PC 38:6

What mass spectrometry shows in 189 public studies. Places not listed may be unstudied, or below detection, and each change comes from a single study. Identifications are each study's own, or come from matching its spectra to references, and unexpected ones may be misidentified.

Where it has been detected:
blood plasma (Homo sapiens); 28 studies
liver (Mus musculus); 18 studies
blood serum (Homo sapiens); 12 studies
blood plasma (Mus musculus); 12 studies
blood serum (Mus musculus); 7 studies
heart (Mus musculus); 5 studies
blood plasma (Rattus norvegicus); 5 studies
feces (Homo sapiens); 4 studies
brain (Mus musculus); 4 studies
skeletal muscle (Mus musculus); 4 studies
cerebral cortex (Mus musculus); 4 studies
subcutaneous adipose tissue (Homo sapiens); 3 studies
kidney (Mus musculus); 3 studies
cecal contents (Mus musculus); 3 studies
retina (Mus musculus); 3 studies
sciatic nerve (Mus musculus); 3 studies
blood serum (Rattus norvegicus); 3 studies
breast cancer cell lines (Homo sapiens); 2 studies
kidney cancer cell lines (Homo sapiens); 2 studies
liver cancer cell lines (Homo sapiens); 2 studies
prostate cancer cell lines (Homo sapiens); 2 studies
stomach cancer cell lines (Homo sapiens); 2 studies
thyroid cancer cells (Homo sapiens); 2 studies
urinary tract cancer cells (Homo sapiens); 2 studies
HEK293 cells (Homo sapiens); 2 studies
visceral adipose tissue (Homo sapiens); 2 studies
urine (Homo sapiens); 2 studies
Huh-7 Lok cells (Homo sapiens); 2 studies
liver (Homo sapiens); 2 studies
C2C12 cells (Mus musculus); 2 studies
feces (Mus musculus); 2 studies
peritoneal macrophages (Mus musculus); 2 studies
bone marrow-derived macrophages (Mus musculus); 2 studies
basal ganglia (Mus musculus); 2 studies
cerebellum (Mus musculus); 2 studies
hippocampus (Mus musculus); 2 studies
hypothalamus (Mus musculus); 2 studies
medulla (Mus musculus); 2 studies
midbrain (Mus musculus); 2 studies
olfactory bulb (Mus musculus); 2 studies
pons (Mus musculus); 2 studies
thalamus (Mus musculus); 2 studies
lung airways (Mus musculus); 2 studies
lung (Mus musculus); 2 studies
liver (Rattus norvegicus); 2 studies
cultured cells (Trypanosoma brucei brucei); 2 studies
eggs (Aedes albopictus); 1 study
bulb (Allium sativum); 1 study
shoot (Arabidopsis thaliana); 1 study
leaf (Arabidopsis thaliana); 1 study
root (Arabidopsis thaliana); 1 study
uterine flush (Bos taurus); 1 study
follicular fluid (Bos taurus); 1 study
blood serum (Bos taurus); 1 study
duodenum (Canis lupus familiaris); 1 study
ileum (Canis lupus familiaris); 1 study
blood plasma (Canis lupus familiaris); 1 study
skeletal muscle (Danio rerio); 1 study
head (Drosophila melanogaster); 1 study
fruit (Fragaria x ananassa); 1 study
whole body (Haemonchus contortus); 1 study
autonomic ganglia cancer cell lines (Homo sapiens); 1 study
biliary tract cancer cell lines (Homo sapiens); 1 study
bone cancer cell lines (Homo sapiens); 1 study
central nervous system cancer cell lines (Homo sapiens); 1 study
endometrium cancer cell lines (Homo sapiens); 1 study
haematopoietic and lymphoid cancer cell lines (Homo sapiens); 1 study
large intestine cancer cell lines (Homo sapiens); 1 study
lung cancer cell lines (Homo sapiens); 1 study
esophagus cancer cell lines (Homo sapiens); 1 study
ovary cancer cell lines (Homo sapiens); 1 study
pancreas cancer cell lines (Homo sapiens); 1 study
pleura cancer cell lines (Homo sapiens); 1 study
salivary gland cancer cell lines (Homo sapiens); 1 study
skin cancer cell lines (Homo sapiens); 1 study
soft tissue cancer cell lines (Homo sapiens); 1 study
upper aerodigestive tract cancer cell lines (Homo sapiens); 1 study
MDA-MB-468 cells (Homo sapiens); 1 study
SKOV3IP1 cells (Homo sapiens); 1 study
kidney (Homo sapiens); 1 study
bronchoalveolar lavage fluid (Homo sapiens); 1 study
Huh7 cells (Homo sapiens); 1 study
vitreous humor (Homo sapiens); 1 study
GSC 8-11 cells (Homo sapiens); 1 study
pancreatic cyst fluid (Homo sapiens); 1 study
skeletal muscle (Homo sapiens); 1 study
muscle (Homo sapiens); 1 study
cerebrospinal fluid (Homo sapiens); 1 study
AML cell lines (Homo sapiens); 1 study
B-cell ALL cell lines (Homo sapiens); 1 study
B-cell lymphoma cell lines (Homo sapiens); 1 study
CML cell lines (Homo sapiens); 1 study
Ewing sarcoma cell lines (Homo sapiens); 1 study
T-cell ALL cell lines (Homo sapiens); 1 study
T-cell lymphoma cell lines (Homo sapiens); 1 study
bile duct cancer cell lines (Homo sapiens); 1 study
chondrosarcoma cell lines (Homo sapiens); 1 study
colorectal cancer cell lines (Homo sapiens); 1 study
endometrial cancer cell lines (Homo sapiens); 1 study
esophageal cancer cell lines (Homo sapiens); 1 study
giant cell tumor cells (Homo sapiens); 1 study
glioma cells (Homo sapiens); 1 study
other leukemia cell lines (Homo sapiens); 1 study
NSCLC cell lines (Homo sapiens); 1 study
small cell lung cancer cells (Homo sapiens); 1 study
Burkitt lymphoma cell lines (Homo sapiens); 1 study
diffuse large B-cell lymphoma cell lines (Homo sapiens); 1 study
Hodgkin lymphoma cell lines (Homo sapiens); 1 study
medulloblastoma cell lines (Homo sapiens); 1 study
melanoma cell lines (Homo sapiens); 1 study
mesothelioma cell lines (Homo sapiens); 1 study
multiple myeloma cells (Homo sapiens); 1 study
neuroblastoma cell lines (Homo sapiens); 1 study
osteosarcoma cell lines (Homo sapiens); 1 study
ovarian cancer cell lines (Homo sapiens); 1 study
pancreatic cancer cell lines (Homo sapiens); 1 study
soft tissue sarcoma cells (Homo sapiens); 1 study
upper aerodigestive cancer cells (Homo sapiens); 1 study
K562 cells (Homo sapiens); 1 study
iPSC-derived cardiomyocytes (Homo sapiens); 1 study
BT-549 cells (Homo sapiens); 1 study
CD4+ T cells (Homo sapiens); 1 study
breast milk (Homo sapiens); 1 study
jejunum lumen (Homo sapiens); 1 study
melanoma xenograft tumor (Homo sapiens with Mus musculus); 1 study
esophagus (Homo sapiens); 1 study
prostate (Homo sapiens); 1 study
22Rv1 cells (Homo sapiens); 1 study
BE(1)N cells (Homo sapiens); 1 study
BE(2) cells (Homo sapiens); 1 study
CHLA-122 cells (Homo sapiens); 1 study
CHLA-136 cells (Homo sapiens); 1 study
CHLA-15 cells (Homo sapiens); 1 study
CHLA-20 cells (Homo sapiens); 1 study
COG-N-144 cells (Homo sapiens); 1 study
COG-N-145 cells (Homo sapiens); 1 study
induced pluripotent stem cells (Homo sapiens); 1 study
pluripotent stem cells (Homo sapiens); 1 study
definitive endoderm (Homo sapiens); 1 study
anterior foregut endoderm (Homo sapiens); 1 study
lung progenitor cells (Homo sapiens); 1 study
hepatocytes (Homo sapiens); 1 study
umbilical cord blood plasma (Homo sapiens); 1 study
cord blood plasma (Homo sapiens); 1 study
brain organoids (Homo sapiens); 1 study
HepG2 cells (Homo sapiens); 1 study
prostate cell lines (Homo sapiens); 1 study
adipose stem cells (Homo sapiens); 1 study
HEK293T cells (Homo sapiens); 1 study
superior frontal grey matter (Homo sapiens); 1 study
superior frontal white matter (Homo sapiens); 1 study
superior parietal grey matter (Homo sapiens); 1 study
superior parietal white matter (Homo sapiens); 1 study
thyroid (Homo sapiens); 1 study
A375 cells (Homo sapiens); 1 study
hippocampus (Homo sapiens); 1 study
MIA PaCa-2 cells (Homo sapiens); 1 study
iPSC-derived microglia (Homo sapiens); 1 study
frontal cortex (Homo sapiens); 1 study
blood (Homo sapiens); 1 study
peritoneal fluid (Homo sapiens); 1 study
foreskin fibroblasts (Homo sapiens with human cytomegalovirus); 1 study
foreskin fibroblasts (Homo sapiens); 1 study
foreskin fibroblasts (Homo sapiens with Human betaherpesvirus 5); 1 study
umbilical vein endothelial cells (Homo sapiens); 1 study
ARPE-19 cells (Homo sapiens); 1 study
MRC-5 cells (Homo sapiens); 1 study
MRC-9 cells (Homo sapiens); 1 study
HT-1080 cells (Homo sapiens); 1 study
adipocyte spheroids (Homo sapiens); 1 study
microglia (Homo sapiens); 1 study
A549 cells (Homo sapiens); 1 study
foreskin fibroblasts (Human betaherpesvirus 5); 1 study
umbilical vein endothelial cells (Human betaherpesvirus 5); 1 study
ARPE-19 cells (Human betaherpesvirus 5); 1 study
MRC-5 cells (Human betaherpesvirus 5); 1 study
MRC-9 cells (Human betaherpesvirus 5); 1 study
leaf (Lactuca sativa); 1 study
blood plasma (Mesocricetus auratus); 1 study
juvenile whole animal (Metacarcinus magister); 1 study
whole animal (Metacarcinus magister); 1 study
adrenal gland (Mus musculus); 1 study
brown adipose tissue (Mus musculus); 1 study
ear skin (Mus musculus); 1 study
eye (Mus musculus); 1 study
small intestine (Mus musculus); 1 study
testis (Mus musculus); 1 study
white adipose tissue (Mus musculus); 1 study
embryonic fibroblasts (Mus musculus); 1 study
embryonic stem cells (Mus musculus); 1 study
induced pluripotent stem cells (Mus musculus); 1 study
epididymal white adipose tissue (Mus musculus); 1 study
intestine (Mus musculus); 1 study
proximal small intestine (Mus musculus); 1 study
distal small intestine (Mus musculus); 1 study
gastric antrum (Mus musculus); 1 study
gastric corpus (Mus musculus); 1 study
dorsal root ganglion (Mus musculus); 1 study
epididymal adipose tissue (Mus musculus); 1 study
RAW264.7 cells (Mus musculus); 1 study
entorhinal cortex (Mus musculus); 1 study
primary visual cortex (Mus musculus); 1 study
cortical neurons (Mus musculus); 1 study
CH12 cells (Mus musculus); 1 study
blood serum (Mus musculus with Toxoplasma gondii); 1 study
lung (Mus musculus with Mycobacterium tuberculosis); 1 study
spinal cord (Mus musculus); 1 study
adipose tissue (Mus musculus); 1 study
heart ventricle (Mus musculus); 1 study
mPDAC1 cells (Mus musculus); 1 study
pancreatic tumor cancer cells (Mus musculus); 1 study
pancreatic cancer cells (Mus musculus); 1 study
embryonic cerebral cortex (Mus musculus); 1 study
CD4+ T cells (Mus musculus); 1 study
portal vein plasma (Mus musculus); 1 study
microglia (Mus musculus); 1 study
CD8+ T cells (Mus musculus); 1 study
cortex (Mus musculus); 1 study
leaf (Ocimum basilicum); 1 study
blood serum (Oncorhynchus mykiss); 1 study
supraspinatus muscle (Rattus norvegicus); 1 study
distal colon (Rattus norvegicus); 1 study
colon (Rattus norvegicus); 1 study
intestinal neoplasm (Rattus norvegicus); 1 study
hippocampus (Rattus norvegicus); 1 study
gastrocnemius muscle (Rattus norvegicus); 1 study
heart (Rattus norvegicus); 1 study
kidney (Rattus norvegicus); 1 study
lung (Rattus norvegicus); 1 study
brown adipose tissue (Rattus norvegicus); 1 study
white adipose tissue (Rattus norvegicus); 1 study
fruit (Solanum lycopersicum); 1 study
feces (microbial community with Homo sapiens); 1 study

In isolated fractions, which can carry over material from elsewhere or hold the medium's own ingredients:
corpus luteum, lipid droplets (Bos taurus); 1 study
endometrial mesenchymal stem cells, culture medium (Homo sapiens); 1 study
blood plasma, HDL (Homo sapiens); 1 study
skeletal muscle, mitochondria (Homo sapiens); 1 study
frontal cortex, extracellular vesicles (Homo sapiens); 1 study
gastric antrum, isolated glands (Mus musculus); 1 study
gastric corpus, isolated glands (Mus musculus); 1 study
RAW264.7 cells, dense microsomes (Mus musculus); 1 study
RAW264.7 cells, mitochondria (Mus musculus); 1 study
RAW264.7 cells, nucleus (Mus musculus); 1 study
RAW264.7 cells, plasma membrane (Mus musculus); 1 study
culture medium (Mus musculus); 1 study
endothelial cells, extracellular vesicles (Mus musculus); 1 study
skeletal muscle, mitochondria (Mus musculus); 1 study
gastrocnemius muscle, mitochondria (Rattus norvegicus); 1 study
kidney cortex, mitochondria (Rattus norvegicus); 1 study

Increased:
long-chain triglyceride ketogenic diet vs control diet [plasma of mice bearing WM3311 human melanoma xenografts]: 1.9x (n=10)
LCT-MCT ketogenic diet vs control diet [plasma of mice bearing WM3311 human melanoma xenografts]: 1.8x (n=10)
fasted vs fed in TgL mice after tamoxifen [serum of adult mice]: 2x (n=4)
DHA vs vehicle control [C2C12 myoblast cells cultured in high-glucose DMEM with 10% fetal calf serum, bulk lipid extracts]: 11x (n=3)
DHA vs vehicle control [C2C12 myoblast cells cultured in high-glucose DMEM with 10% fetal calf serum, pools of 50 FACS-sorted cells]: 17x (n=3)
fish oil vs control [colon of rats]: 3.3x (n=3)
fish oil vs no fish oil, both with AOM [colon of rats]: 1.7x (n=3)
fish oil vs no fish oil, without tumor [distal colon of rats]: 1.8x (n=3)
ketamine anesthesia vs cervical dislocation [epididymal white adipose tissue of adult male C57BL/6J mice]: 1.9x (n=8)
esophageal adenocarcinoma vs healthy normal esophagus [esophageal biopsy tissue from patients]: 1.8x (n=10)
exclusive enteral nutrition diet vs omnivore diet [stool of healthy adult volunteers]: 7.4x (n=10)
DHA vs vehicle control [human HepG2 cells cultured in high-glucose DMEM with 10% fetal calf serum, bulk lipid extracts]: 6.1x (n=3)
PFOA vs vehicle [liver of female humanized PPARa mice]: 2x (n=6)
PFOA vs vehicle [liver of male humanized PPARa mice]: 1.5x (n=5)
12 weeks after Mycobacterium tuberculosis infection vs uninfected [lung of adult female BALB/c mice]: 2x (n=5)
4 weeks after Mycobacterium tuberculosis infection vs uninfected [lung of adult female BALB/c mice]: 1.7x (n=6)
tung oil-BSA vs fatty acid-free BSA, cells in TIFM [mouse mPDAC1 pancreatic cancer cells cultured in TIFM (tumor interstitial fluid medium)]: 2x (n=3)
arginine supplementation (1.149 mM) vs none, in TIFM with lipid-replete serum [KrasG12D; Trp53-null mouse pancreatic ductal adenocarcinoma cells (mPDAC1) cultured in TIFM supplemented with 1.149 mM arginine vs KrasG12D; Trp53-null mouse pancreatic ductal adenocarcinoma cells (mPDAC1) cultured in TIFM]: 1.9x (n=3)
focal segmental glomerulosclerosis vs healthy [human urine]: 3.2x (n=9)
8 weeks of endurance training vs sedentary control [white adipose tissue of adult male F344 rats]: 1.7x (n=5)

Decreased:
diabetic (type 1 diabetes) vs non-diabetic [plasma of 36-week-old non-obese diabetic (NOD) mice]: 2x (n=30)
cirrhosis vs normal liver histology [blood plasma from adult patients undergoing surgery]: 2.2x (n=20)
SARS-CoV-2 infection vs mock, day 4 [blood plasma of female golden Syrian hamsters]: 2x (n=5)
72 h after total body irradiation vs before irradiation [blood plasma of patients receiving hematopoietic stem cell transplantation]: 1.8x (n=36)
trans vs cis unsaturated high-fat diet [blood plasma of Ldlr-/- mice fed a high-fat diet enriched in trans unsaturated fatty acids vs blood plasma of Ldlr-/- mice fed a high-fat diet enriched in cis unsaturated fatty acids]: 2.1x (n=10)
alkylglycerol diet vs standard chow, in dilated cardiomyopathy [blood plasma of 26-week-old female mice]: 2.2x (n=7)
alkylglycerol diet vs standard chow, in non-transgenic mice [blood plasma of 26-week-old female mice]: 2.9x (n=11)
alkylglycerol diet vs standard chow, in dilated cardiomyopathy [blood plasma of 26-week-old male mice]: 2.3x (n=8)
pancreatic cancer vs healthy [human blood plasma]: 1.9x (n=104)
high-fat diet vs chow diet, both with plain water [serum of adult male C57BL/6 mice]: 2.6x (n=11)
3 months after delivery vs at delivery [breast milk of lactating women]: 1.6x (n=44)
Th17 conditions vs no added cytokines, wild type [in vitro differentiated CD4+ T cells from wild-type C57BL/6 mice]: 1.5x (n=3)
infarct region 3 days after ischemia/reperfusion vs sham control [left ventricle heart tissue of mice]: 1.9x (n=6)
border region 3 days after ischemia/reperfusion vs sham control [left ventricle heart tissue of mice]: 1.8x (n=6)
CHCHD10 S55L mutant vs wild type, both on control diet [heart of 75-day-old mice]: 2.7x (n=8)
dilated cardiomyopathy vs non-transgenic, both on standard chow [ventricles of 26-week-old female mice]: 1.9x (n=8)
trans-fatty-acid vs cis-fatty-acid high-fat diet [liver of Ldlr-/- mice]: 1.7x (n=10)
ethanol binge (5 g/kg, 9 h) vs saline, fat-1 mice on a high-fat diet [liver of female fat-1 transgenic mice fed a high-fat diet]: 2.1x (n=7)
lipid-depleted vs lipid-replete serum, in RPMI [KrasG12D; Trp53-null mouse pancreatic ductal adenocarcinoma cells (mPDAC1) cultured in RPMI-1640]: 1.7x (n=3)
lipid-depleted vs lipid-replete serum, in TIFM + arginine [KrasG12D; Trp53-null mouse pancreatic ductal adenocarcinoma cells (mPDAC1) cultured in TIFM supplemented with 1.149 mM arginine]: 1.5x (n=3)
heat stress (38 °C, 1 day) vs control (22 °C) [upper-ground parts of 17-day-old Arabidopsis thaliana Col-0 plants grown on agar plates]: 1.7x (n=3)
30 days after rotator cuff tear vs before tear [left supraspinatus muscle of rats]: 2.2x (n=5)
60 days after rotator cuff tear vs before tear [left supraspinatus muscle of rats]: 1.8x (n=5)
dnPI3K transgene (homozygous) vs non-transgenic, females [ventricles of approximately 20-week-old female FVB/N mice]: 1.6x (n=11)
dnPI3K transgene (homozygous) vs non-transgenic, males [ventricles of approximately 20-week-old male FVB/N mice]: 2.1x (n=7)
dnPI3K transgene (heterozygous) vs non-transgenic, males [ventricles of approximately 20-week-old male FVB/N mice]: 1.8x (n=10)

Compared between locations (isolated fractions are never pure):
bone marrow-derived macrophages vs resident peritoneal macrophages [Mus musculus]: 2.2x lower (n=6)
visceral vs subcutaneous adipose tissue [adipose tissue from colorectal cancer patients]: 1.7x higher (n=59)